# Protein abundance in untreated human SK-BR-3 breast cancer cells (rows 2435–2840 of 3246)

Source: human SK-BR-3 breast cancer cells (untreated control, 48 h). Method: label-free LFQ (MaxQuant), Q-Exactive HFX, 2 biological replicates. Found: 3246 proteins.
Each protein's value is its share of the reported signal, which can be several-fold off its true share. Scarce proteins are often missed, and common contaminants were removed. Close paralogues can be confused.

rank	gene name	name	amount (ppm)
2435	OGFOD1	Prolyl 3-hydroxylase OGFOD1	45
2436	DNAJC2	DnaJ homolog subfamily C member 2	45
2437	HGS	Hepatocyte growth factor-regulated tyrosine kinase substrate	45
2438	NUMB	Protein numb homolog	45
2439	HNRNPLL	Heterogeneous nuclear ribonucleoprotein L-like	45
2440	TSPAN13	Tetraspanin-13	45
2441	RABL6	Rab-like protein 6	45
2442	NOL10	Nucleolar protein 10	45
2443	CUL4B	Cullin-4B	45
2444	DSG2	Desmoglein-2	45
2445	MAD2L1	Mitotic spindle assembly checkpoint protein MAD2A	45
2446	PUS1	Pseudouridylate synthase 1 homolog	45
2447	UBL5	Ubiquitin-like protein 5	45
2448	ATG7	Ubiquitin-like modifier-activating enzyme ATG7	45
2449	FN3KRP	Ketosamine-3-kinase	45
2450	COPG2	Coatomer subunit gamma-2	45
2451	URB2	Unhealthy ribosome biogenesis protein 2 homolog	45
2452	OPA3	Optic atrophy 3 protein	45
2453	ABHD12	Lysophosphatidylserine lipase ABHD12	45
2454	NOP53	Ribosome biogenesis protein NOP53	45
2455	MRPL33	Large ribosomal subunit protein bL33m	45
2456	TPMT	Thiopurine S-methyltransferase	44
2457	MRPL58	Large ribosomal subunit protein mL62	44
2458	NUP188	Nucleoporin NUP188	44
2459	PBK	Lymphokine-activated killer T-cell-originated protein kinase	44
2460	SNX6	Sorting nexin-6	44
2461	TMEM126A	Transmembrane protein 126A	44
2462	BOLA3	BolA-like protein 3	44
2463	MRE11	Double-strand break repair protein MRE11	44
2464	PPP2R1B	Serine/threonine-protein phosphatase 2A 65 kDa regulatory subunit A beta isoform	44
2465	FHOD1	FH1/FH2 domain-containing protein 1	44
2466	SPG21	Maspardin	44
2467	MZB1	Marginal zone B- and B1-cell-specific protein	44
2468	AATF	Protein AATF	44
2469	PPP6R3	Serine/threonine-protein phosphatase 6 regulatory subunit 3	44
2470	ZBTB7B	Zinc finger and BTB domain-containing protein 7B	44
2471	EMG1	Ribosomal RNA small subunit methyltransferase NEP1	44
2472	ALAD	Delta-aminolevulinic acid dehydratase	44
2473	AHCTF1	Protein ELYS	44
2474	IQGAP3	Ras GTPase-activating-like protein IQGAP3	44
2475	ADGRE5	Adhesion G protein-coupled receptor E5	44
2476	WIPF2	WAS/WASL-interacting protein family member 2	44
2477	CBX5	Chromobox protein homolog 5	44
2478	BCL2L13	Bcl-2-like protein 13	44
2479	NDUFAF3	NADH dehydrogenase [ubiquinone] 1 alpha subcomplex assembly factor 3	44
2480	PYM1	Partner of Y14 and mago	44
2481	MYOF	Myoferlin	44
2482	PPIL3	Peptidyl-prolyl cis-trans isomerase-like 3	44
2483	ARL2	ADP-ribosylation factor-like protein 2	44
2484	RAB22A	Ras-related protein Rab-22A	44
2485	TBL1XR1/TBL1X/TBL1Y	F-box-like/WD repeat-containing protein TBL1XR1	44
2486	METTL3	N(6)-adenosine-methyltransferase catalytic subunit METTL3	44
2487	MAK16	Protein MAK16 homolog	44
2488	MBD2	Methyl-CpG-binding domain protein 2	43
2489	VTCN1	V-set domain-containing T-cell activation inhibitor 1	43
2490	MOCS3	Adenylyltransferase and sulfurtransferase MOCS3	43
2491	CPT2	Carnitine O-palmitoyltransferase 2, mitochondrial	43
2492	MRI1	Methylthioribose-1-phosphate isomerase	43
2493	MT-ND4	NADH-ubiquinone oxidoreductase chain 4	43
2494	NSRP1	Nuclear speckle splicing regulatory protein 1	43
2495	DDX46	Probable ATP-dependent RNA helicase DDX46	43
2496	NUDCD1	NudC domain-containing protein 1	43
2497	RRP7A	Ribosomal RNA-processing protein 7 homolog A	43
2498	HAT1	Histone acetyltransferase type B catalytic subunit	43
2499	DYNC1LI2	Cytoplasmic dynein 1 light intermediate chain 2	43
2500	FDFT1	Squalene synthase	43
2501	PITHD1	PITH domain-containing protein 1	43
2502	TRA2A	Transformer-2 protein homolog alpha	43
2503	MMS19	MMS19 nucleotide excision repair protein homolog	43
2504	RAB35	Ras-related protein Rab-35	43
2505	WDR74	WD repeat-containing protein 74	43
2506	MRPL52	Large ribosomal subunit protein mL52	43
2507	GATB	Glutamyl-tRNA(Gln) amidotransferase subunit B, mitochondrial	43
2508	PLRG1	Pleiotropic regulator 1	43
2509	PNO1	RNA-binding protein PNO1	43
2510	SMAD2	Mothers against decapentaplegic homolog 2	43
2511	ACP2	Lysosomal acid phosphatase	43
2512	DDX52	Probable ATP-dependent RNA helicase DDX52	43
2513	PEX19	Peroxisomal biogenesis factor 19	43
2514	EPS15	Epidermal growth factor receptor substrate 15	43
2515	DNASE2	Deoxyribonuclease-2-alpha	43
2516	NUDT16	U8 snoRNA-decapping enzyme	43
2517	ATP6V0D1	V-type proton ATPase subunit d 1	43
2518	PRMT3	Protein arginine N-methyltransferase 3	43
2519	RPS19BP1	Active regulator of SIRT1	43
2520	HOOK3	Protein Hook homolog 3	43
2521	MARCHF5	E3 ubiquitin-protein ligase MARCHF5	42
2522	EIF2B1	Translation initiation factor eIF2B subunit alpha	42
2523	SPINT2	Kunitz-type protease inhibitor 2	42
2524	CETN2	Centrin-2	42
2525	SLC39A11	Zinc transporter ZIP11	42
2526	ECSIT	Evolutionarily conserved signaling intermediate in Toll pathway, mitochondrial	42
2527	DOP1B	Protein DOP1B	42
2528	GTPBP1	GTP-binding protein 1	42
2529	RAB5B	Ras-related protein Rab-5B	42
2530	SLK	STE20-like serine/threonine-protein kinase	42
2531	JMJD6	Bifunctional arginine demethylase and lysyl-hydroxylase JMJD6	42
2532	SUPT4H1	Transcription elongation factor SPT4	42
2533	PAPSS1	Bifunctional 3'-phosphoadenosine 5'-phosphosulfate synthase 1	42
2534	GFER	FAD-linked sulfhydryl oxidase ALR	42
2535	DDX51	ATP-dependent RNA helicase DDX51	42
2536	TOM1L2	TOM1-like protein 2	42
2537	CCDC51	Mitochondrial potassium channel	42
2538	PXN	Paxillin	42
2539	BUD23	18S rRNA (guanine-N(7))-methyltransferase	42
2540	EXOSC10	Exosome complex component 10	42
2541	YME1L1	ATP-dependent zinc metalloprotease YME1L1	42
2542	AKAP8L	A-kinase anchor protein 8-like	42
2543	SEC11C	Signal peptidase complex catalytic subunit SEC11C	42
2544	TRPS1	Zinc finger transcription factor Trps1	42
2545	PNPO	Pyridoxine-5'-phosphate oxidase	42
2546	POFUT1	GDP-fucose protein O-fucosyltransferase 1	42
2547	NOL7	U3 small nucleolar RNA-associated protein NOL7	42
2548	IRF2BP1	Interferon regulatory factor 2-binding protein 1	42
2549	DOHH	Deoxyhypusine hydroxylase	42
2550	RABGAP1L	Rab GTPase-activating protein 1-like	42
2551	VPS16	Vacuolar protein sorting-associated protein 16 homolog	42
2552	NCSTN	Nicastrin	42
2553	BAIAP2L1	BAR/IMD domain-containing adapter protein 2-like 1	42
2554	EXOSC2	Exosome complex component RRP4	42
2555	TRAF2	TNF receptor-associated factor 2	42
2556	GLB1	Beta-galactosidase	41
2557	VTI1B	Vesicle transport through interaction with t-SNAREs homolog 1B	41
2558	CNNM4	Metal transporter CNNM4	41
2559	TLE3	Transducin-like enhancer protein 3	41
2560	PRKACA	cAMP-dependent protein kinase catalytic subunit alpha	41
2561	KIFBP	KIF-binding protein	41
2562	LAMTOR2	Ragulator complex protein LAMTOR2	41
2563	DCK	Deoxycytidine kinase	41
2564	MGME1	Mitochondrial genome maintenance exonuclease 1	41
2565	MCU	Calcium uniporter protein, mitochondrial	41
2566	NELFCD	Negative elongation factor C/D	41
2567	PURA	Transcriptional activator protein Pur-alpha	41
2568	MRS2	Magnesium transporter MRS2 homolog, mitochondrial	41
2569	NDUFAF2	NADH dehydrogenase [ubiquinone] 1 alpha subcomplex assembly factor 2	41
2570	ANLN	Anillin	41
2571	MTM1	Myotubularin	41
2572	UFL1	E3 UFM1-protein ligase 1	41
2573	REXO2	Oligoribonuclease, mitochondrial	41
2574	RWDD1	RWD domain-containing protein 1	41
2575	MRPL42	Large ribosomal subunit protein mL42	41
2576	PHAX	Phosphorylated adapter RNA export protein	41
2577	WASHC2A/WASHC2C	WASH complex subunit 2A	41
2578	EGFR	Epidermal growth factor receptor	41
2579	MT-ATP8	ATP synthase F(0) complex subunit 8	41
2580	PLOD3	Multifunctional procollagen lysine hydroxylase and glycosyltransferase LH3	41
2581	KIF13B	Kinesin-like protein KIF13B	41
2582	VASP	Vasodilator-stimulated phosphoprotein	41
2583	ARHGEF2	Rho guanine nucleotide exchange factor 2	41
2584	STX16	Syntaxin-16	41
2585	PPP1R10	Serine/threonine-protein phosphatase 1 regulatory subunit 10	41
2586	HAX1	HCLS1-associated protein X-1	41
2587	PAPOLA	Poly(A) polymerase alpha	41
2588	DCUN1D5	DCN1-like protein 5	40
2589	FBLN1	Fibulin-1	40
2590	ARMC6	Armadillo repeat-containing protein 6	40
2591	BCS1L	Mitochondrial chaperone BCS1	40
2592	RFC5	Replication factor C subunit 5	40
2593	PLCG1	1-phosphatidylinositol 4,5-bisphosphate phosphodiesterase gamma-1	40
2594	KLC1	Kinesin light chain 1	40
2595	SDF4	45 kDa calcium-binding protein	40
2596	CLDN3	Claudin-3	40
2597	DDX20	Probable ATP-dependent RNA helicase DDX20	40
2598	ERLEC1	Endoplasmic reticulum lectin 1	40
2599	SLC30A7	Zinc transporter 7	40
2600	NOP14	Nucleolar protein 14	40
2601	MPZL1	Myelin protein zero-like protein 1	40
2602	CAMSAP3	Calmodulin-regulated spectrin-associated protein 3	40
2603	PPIL4	Peptidyl-prolyl cis-trans isomerase-like 4	40
2604	ABCB6	ATP-binding cassette sub-family B member 6	40
2605	UBXN4	UBX domain-containing protein 4	40
2606	SGPL1	Sphingosine-1-phosphate lyase 1	40
2607	DDX23	Probable ATP-dependent RNA helicase DDX23	40
2608	CPM	Carboxypeptidase M	40
2609	DNAJC3	DnaJ homolog subfamily C member 3	40
2610	BCKDK	Branched-chain alpha-ketoacid dehydrogenase kinase	40
2611	USP9X	Ubiquitin carboxyl-terminal hydrolase 9X	40
2612	DNAJC10	DnaJ homolog subfamily C member 10	40
2613	CHD1L	Chromodomain-helicase-DNA-binding protein 1-like	40
2614	ANK3	Ankyrin-3	40
2615	MCAT	Malonyl-CoA-acyl carrier protein transacylase, mitochondrial	40
2616	FADD	FAS-associated death domain protein	40
2617	POLR1B	DNA-directed RNA polymerase I subunit RPA2	40
2618	PSMD9	26S proteasome non-ATPase regulatory subunit 9	40
2619	FLOT2	Flotillin-2	40
2620	LIG1	DNA ligase 1	39
2621	PCCA	Propionyl-CoA carboxylase alpha chain, mitochondrial	39
2622	STAG2	Cohesin subunit SA-2	39
2623	NUP54	Nucleoporin p54	39
2624	NCAPD3	Condensin-2 complex subunit D3	39
2625	DLG1	Disks large homolog 1	39
2626	UBE3C	Ubiquitin-protein ligase E3C	39
2627	LSM14B	Protein LSM14 homolog B	39
2628	RBM27	RNA-binding protein 27	39
2629	GCLC	Glutamate--cysteine ligase catalytic subunit	39
2630	CCDC12	Coiled-coil domain-containing protein 12	39
2631	WDR3	WD repeat-containing protein 3	39
2632	FECH	Ferrochelatase, mitochondrial	39
2633	RPRD2	Regulation of nuclear pre-mRNA domain-containing protein 2	39
2634	IGBP1	Immunoglobulin-binding protein 1	39
2635	STK24	Serine/threonine-protein kinase 24	39
2636	EXD2	Exonuclease 3'-5' domain-containing protein 2	39
2637	MRPS15	Small ribosomal subunit protein uS15m	39
2638	NT5C3B	7-methylguanosine phosphate-specific 5'-nucleotidase	39
2639	UBAC1	Ubiquitin-associated domain-containing protein 1	39
2640	FLYWCH2	FLYWCH family member 2	39
2641	GTSF1	Gametocyte-specific factor 1	39
2642	TEX264	Testis-expressed protein 264	39
2643	SLC4A1AP	Kanadaptin	39
2644	RNASET2	Ribonuclease T2	39
2645	PPP6C	Serine/threonine-protein phosphatase 6 catalytic subunit	39
2646	ASNS	Asparagine synthetase [glutamine-hydrolyzing]	39
2647	BPTF	Nucleosome-remodeling factor subunit BPTF	39
2648	BAG5	BAG family molecular chaperone regulator 5	39
2649	PDLIM2	PDZ and LIM domain protein 2	38
2650	WDR46	WD repeat-containing protein 46	38
2651	NFU1	NFU1 iron-sulfur cluster scaffold homolog, mitochondrial	38
2652	GPKOW	G-patch domain and KOW motifs-containing protein	38
2653	YARS2	Tyrosine--tRNA ligase, mitochondrial	38
2654	COG1	Conserved oligomeric Golgi complex subunit 1	38
2655	RRP8	Ribosomal RNA-processing protein 8	38
2656	MBOAT7	Membrane-bound acylglycerophosphatidylinositol O-acyltransferase MBOAT7	38
2657	MRPL2	Large ribosomal subunit protein uL2m	38
2658	PPP2R5D	Serine/threonine-protein phosphatase 2A 56 kDa regulatory subunit delta isoform	38
2659	UBE4A	Ubiquitin conjugation factor E4 A	38
2660	POLR1E	DNA-directed RNA polymerase I subunit RPA49	38
2661	CPSF3	Cleavage and polyadenylation specificity factor subunit 3	38
2662	EMC7	Endoplasmic reticulum membrane protein complex subunit 7	38
2663	ASRGL1	Isoaspartyl peptidase/L-asparaginase	38
2664	OSBPL9	Oxysterol-binding protein-related protein 9	38
2665	MORC2	ATPase MORC2	38
2666	TXNDC9	Thioredoxin domain-containing protein 9	38
2667	SART1	U4/U6.U5 tri-snRNP-associated protein 1	38
2668	RPS6KA5	Ribosomal protein S6 kinase alpha-5	38
2669	LZIC	Protein LZIC	38
2670	RBM17	Splicing factor 45	38
2671	TTC1	Tetratricopeptide repeat protein 1	38
2672	UBQLN2	Ubiquilin-2	38
2673	PRKRA	Interferon-inducible double-stranded RNA-dependent protein kinase activator A	38
2674	PIN1	Peptidyl-prolyl cis-trans isomerase NIMA-interacting 1	38
2675	QRICH1	Transcriptional regulator QRICH1	38
2676	TRIR	Telomerase RNA component interacting RNase	38
2677	ARFGAP1	ADP-ribosylation factor GTPase-activating protein 1	37
2678	NFS1	Cysteine desulfurase	37
2679	MAGT1	Dolichyl-diphosphooligosaccharide--protein glycosyltransferase subunit MAGT1	37
2680	BIRC6	Dual E2 ubiquitin-conjugating enzyme/E3 ubiquitin-protein ligase BIRC6	37
2681	DNAJB12	DnaJ homolog subfamily B member 12	37
2682	BAG3	BAG family molecular chaperone regulator 3	37
2683	TOE1	Target of EGR1 protein 1	37
2684	SH3GL1/SH3GL2	Endophilin-A2	37
2685	MTHFS	5-formyltetrahydrofolate cyclo-ligase	37
2686	NQO2	Ribosyldihydronicotinamide dehydrogenase [quinone]	37
2687	EVPL	Envoplakin	37
2688	ASCC2	Activating signal cointegrator 1 complex subunit 2	37
2689	STAT5B/STAT5A	Signal transducer and activator of transcription 5B	37
2690	PFKFB2	6-phosphofructo-2-kinase/fructose-2,6-bisphosphatase 2	37
2691	CDIPT	CDP-diacylglycerol--inositol 3-phosphatidyltransferase	37
2692	NARS2	Asparaginyl-tRNA synthetase	37
2693	FANCI	Fanconi anemia group I protein	37
2694	PSME4	Proteasome activator complex subunit 4	37
2695	RPAP3	RNA polymerase II-associated protein 3	36
2696	SMARCC2	SWI/SNF complex subunit SMARCC2	36
2697	LIG3	DNA ligase 3	36
2698	TPRN	Taperin	36
2699	CRELD2	Protein disulfide isomerase CRELD2	36
2700	RTF1	RNA polymerase-associated protein RTF1 homolog	36
2701	GPAA1	GPI-anchor transamidase component GPAA1	36
2702	ELP1	Elongator complex protein 1	36
2703	ISCA2	Iron-sulfur cluster assembly 2 homolog, mitochondrial	36
2704	TLCD1	TLC domain-containing protein 1	36
2705	GOLGA3	Golgin subfamily A member 3	36
2706	LUC7L	Putative RNA-binding protein Luc7-like 1	36
2707	FASTKD2	FAST kinase domain-containing protein 2, mitochondrial	36
2708	TAOK1	Serine/threonine-protein kinase TAO1	36
2709	GTF3C4	General transcription factor 3C polypeptide 4	36
2710	ATP6V1B1	V-type proton ATPase subunit B, kidney isoform	36
2711	VPS45	Vacuolar protein sorting-associated protein 45	36
2712	VAV2	Guanine nucleotide exchange factor VAV2	36
2713	ZNF622	Cytoplasmic 60S subunit biogenesis factor ZNF622	36
2714	TDRD1	Tudor domain-containing protein 1	36
2715	NELFE	Negative elongation factor E	36
2716	PDCD4	Programmed cell death protein 4	36
2717	PTPN12	Tyrosine-protein phosphatase non-receptor type 12	36
2718	MRPL3	Large ribosomal subunit protein uL3m	36
2719	SP1	Transcription factor Sp1	36
2720	ESRP1	Epithelial splicing regulatory protein 1	36
2721	ACBD5	Acyl-CoA-binding domain-containing protein 5	36
2722	PNPLA2	Patatin-like phospholipase domain-containing protein 2	36
2723	NVL	Nuclear valosin-containing protein-like	36
2724	NT5C3A	Cytosolic 5'-nucleotidase 3A	36
2725	ARPC1A	Actin-related protein 2/3 complex subunit 1A	36
2726	ACSF2	Medium-chain acyl-CoA ligase ACSF2, mitochondrial	36
2727	RRP1B	Ribosomal RNA processing protein 1 homolog B	36
2728	HMGN1	Non-histone chromosomal protein HMG-14	35
2729	GIT1	ARF GTPase-activating protein GIT1	35
2730	GAN	Gigaxonin	35
2731	FAM177A1	Protein FAM177A1	35
2732	RPP30	Ribonuclease P protein subunit p30	35
2733	BRAT1	Integrator complex assembly factor BRAT1	35
2734	NDUFS4	NADH dehydrogenase [ubiquinone] iron-sulfur protein 4, mitochondrial	35
2735	LYPLAL1	Lysophospholipase-like protein 1	35
2736	LRRC58	Leucine-rich repeat-containing protein 58	35
2737	SLC35B2	Adenosine 3'-phospho 5'-phosphosulfate transporter 1	35
2738	IWS1	Protein IWS1 homolog	35
2739	NAV1	Neuron navigator 1	35
2740	LAGE3	EKC/KEOPS complex subunit LAGE3	35
2741	UBE2G1	Ubiquitin-conjugating enzyme E2 G1	35
2742	NAA25	N-alpha-acetyltransferase 25, NatB auxiliary subunit	35
2743	RSU1	Ras suppressor protein 1	35
2744	ORC3	Origin recognition complex subunit 3	35
2745	POLD2	DNA polymerase delta subunit 2	35
2746	NSUN5	28S rRNA (cytosine-C(5))-methyltransferase	35
2747	UBR5	E3 ubiquitin-protein ligase UBR5	35
2748	QSOX2	Sulfhydryl oxidase 2	35
2749	ASMTL	Probable bifunctional dTTP/UTP pyrophosphatase/methyltransferase protein	35
2750	PTRH2	Peptidyl-tRNA hydrolase 2, mitochondrial	35
2751	DLG3	Disks large homolog 3	35
2752	ESF1	ESF1 homolog	34
2753	ALG5	Dolichyl-phosphate beta-glucosyltransferase	34
2754	URB1	Nucleolar pre-ribosomal-associated protein 1	34
2755	NOP10	H/ACA ribonucleoprotein complex subunit 3	34
2756	DENND4C	DENN domain-containing protein 4C	34
2757	CNOT10	CCR4-NOT transcription complex subunit 10	34
2758	GBF1	Golgi-specific brefeldin A-resistance guanine nucleotide exchange factor 1	34
2759	EI24	Etoposide-induced protein 2.4 homolog	34
2760	RRP1	Ribosomal RNA processing protein 1 homolog A	34
2761	PHKG2	Phosphorylase b kinase gamma catalytic chain, liver/testis isoform	34
2762	ECH1	Delta(3,5)-Delta(2,4)-dienoyl-CoA isomerase, mitochondrial	34
2763	VGLL1	Transcription cofactor vestigial-like protein 1	34
2764	NUP43	Nucleoporin Nup43	34
2765	NUP210	Nuclear pore membrane glycoprotein 210	34
2766	PPFIA1	Liprin-alpha-1	34
2767	PCYT1A/PCYT1B	Choline-phosphate cytidylyltransferase A	34
2768	RBM10	RNA-binding protein 10	34
2769	MEAK7	MTOR-associated protein MEAK7	34
2770	GUSB	Beta-glucuronidase	34
2771	CPSF7	Cleavage and polyadenylation specificity factor subunit 7	34
2772	DHRS7B	Dehydrogenase/reductase SDR family member 7B	34
2773	RDH10	Retinol dehydrogenase 10	34
2774	IMP3	U3 small nucleolar ribonucleoprotein protein IMP3	34
2775	EP300	Histone acetyltransferase p300	34
2776	PAWR	PRKC apoptosis WT1 regulator protein	34
2777	TTC9	Tetratricopeptide repeat protein 9A	34
2778	URGCP	Up-regulator of cell proliferation	33
2779	PRORP	Mitochondrial ribonuclease P catalytic subunit	33
2780	CD47	Leukocyte surface antigen CD47	33
2781	GABPA	GA-binding protein alpha chain	33
2782	DNAJC17	DnaJ homolog subfamily C member 17	33
2783	NCOA5	Nuclear receptor coactivator 5	33
2784	NLN	Neurolysin, mitochondrial	33
2785	USP8	Ubiquitin carboxyl-terminal hydrolase 8	33
2786	PEX14	Peroxisomal membrane protein PEX14	33
2787	EXOSC9	Exosome complex component RRP45	33
2788	MTHFD1L	Monofunctional C1-tetrahydrofolate synthase, mitochondrial	33
2789	SSH3	Protein phosphatase Slingshot homolog 3	33
2790	RALGAPB	Ral GTPase-activating protein subunit beta	33
2791	COA3	Cytochrome c oxidase assembly factor 3 homolog, mitochondrial	33
2792	CGREF1	Cell growth regulator with EF hand domain protein 1	33
2793	PRPSAP2	Phosphoribosyl pyrophosphate synthase-associated protein 2	33
2794	AFG2A	ATPase family gene 2 protein homolog A	33
2795	PRPF38A	Pre-mRNA-splicing factor 38A	33
2796	YIPF6	Protein YIPF6	33
2797	WNK1	Serine/threonine-protein kinase WNK1	33
2798	PUDP	Pseudouridine-5'-phosphatase	33
2799	ATAD1	Outer mitochondrial transmembrane helix translocase	33
2800	NSMCE2	E3 SUMO-protein ligase NSE2	33
2801	TEX10	Testis-expressed protein 10	33
2802	RAB3GAP1	Rab3 GTPase-activating protein catalytic subunit	33
2803	MORF4L1	Mortality factor 4-like protein 1	33
2804	ERVK3-1	Endogenous retrovirus group K3 member 1	32
2805	VPS37C	Vacuolar protein sorting-associated protein 37C	32
2806	GPAT3	Glycerol-3-phosphate acyltransferase 3	32
2807	AURKA	Aurora kinase A	32
2808	KIF23	Kinesin-like protein KIF23	32
2809	VPS51	Vacuolar protein sorting-associated protein 51 homolog	32
2810	DIMT1	Dimethyladenosine transferase	32
2811	METAP2	Methionine aminopeptidase 2	32
2812	UBAP2	Ubiquitin-associated protein 2	32
2813	ACTR5	Actin-related protein 5	32
2814	KAT7	Histone acetyltransferase KAT7	32
2815	MAGED2	Melanoma-associated antigen D2	32
2816	ATP6AP2	Renin receptor	32
2817	PITRM1	Presequence protease, mitochondrial	32
2818	RMDN3	Regulator of microtubule dynamics protein 3	32
2819	EPM2AIP1	EPM2A-interacting protein 1	32
2820	ITGAV	Integrin alpha-V	32
2821	CDK9	Cyclin-dependent kinase 9	32
2822	ORC2	Origin recognition complex subunit 2	32
2823	GNAI2	Guanine nucleotide-binding protein G(i) subunit alpha-2	32
2824	NBEAL2	Neurobeachin-like protein 2	32
2825	AMPD2	AMP deaminase 2	32
2826	CWC15	Spliceosome-associated protein CWC15 homolog	31
2827	XPO4	Exportin-4	31
2828	CHMP6	Charged multivesicular body protein 6	31
2829	DIDO1	Death-inducer obliterator 1	31
2830	GTF3C2	General transcription factor 3C polypeptide 2	31
2831	XPNPEP1	Xaa-Pro aminopeptidase 1	31
2832	ERLIN2	Erlin-2	31
2833	NUP37	Nucleoporin Nup37	31
2834	STXBP1	Syntaxin-binding protein 1	31
2835	DNTTIP2	Deoxynucleotidyltransferase terminal-interacting protein 2	31
2836	ARRB1	Beta-arrestin-1	31
2837	CDKAL1	Threonylcarbamoyladenosine tRNA methylthiotransferase	31
2838	COPS9	COP9 signalosome complex subunit 9	31
2839	POLRMT	DNA-directed RNA polymerase, mitochondrial	31
2840	GCAT	2-amino-3-ketobutyrate coenzyme A ligase, mitochondrial	31